## Podocyte-specific Thsd7a knockout versus wild-type mouse glomeruli

THSD7A is a transmembrane protein of podocytes, the specialized epithelial cells that wrap the glomerular capillaries. Mice lacking Thsd7a only in podocytes were compared with wild-type mice, both injected with control IgG. This isolates the effect of losing the protein under basal conditions.

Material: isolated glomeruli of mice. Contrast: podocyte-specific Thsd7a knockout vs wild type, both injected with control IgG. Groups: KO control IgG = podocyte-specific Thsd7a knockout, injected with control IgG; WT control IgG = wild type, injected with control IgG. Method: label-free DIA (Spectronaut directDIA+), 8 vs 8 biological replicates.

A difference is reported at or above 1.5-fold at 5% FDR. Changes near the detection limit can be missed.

Of 8797 proteins tested, 5 were higher and 7 lower in “KO control IgG” than in “WT control IgG”.

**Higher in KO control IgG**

| Gene | Fold | Replicates agreeing | q |
| --- | --- | --- | --- |
| Snta1 | 2.5× | 8/8 | 4e-10 |
| Sdk2 | 2.3× | 8/8 | 0.004 |
| Hmgcs2 | 1.9× | 8/8 | 0.05 |
| Cd44 | 1.8× | 8/8 | 0.03 |
| Astn2 | 1.7× | 8/8 | 0.05 |

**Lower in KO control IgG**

| Gene name | Fold | Replicates agreeing | q |
| --- | --- | --- | --- |
| Thsd7a | 50× | 8/8 | 2e-14 |
| Tspan5 | 16× | 8/8 | 4e-14 |
| Fmo4 | 4.8× | 4/4 | 0.05 |
| Fmo1 | 3× | 8/8 | 0.0001 |
| Sntb2 | 2.3× | 8/8 | 1e-09 |
| Adam10 | 2.2× | 8/8 | 1e-07 |
| Dtna | 1.5× | 8/8 | 0.0006 |

Besides THSD7A itself, the tetraspanin Tspan5 and its partner metalloprotease ADAM10 decrease. Components of the dystrophin/utrophin-associated scaffold shift: beta-2-syntrophin and dystrobrevin alpha go down while alpha-1-syntrophin goes up.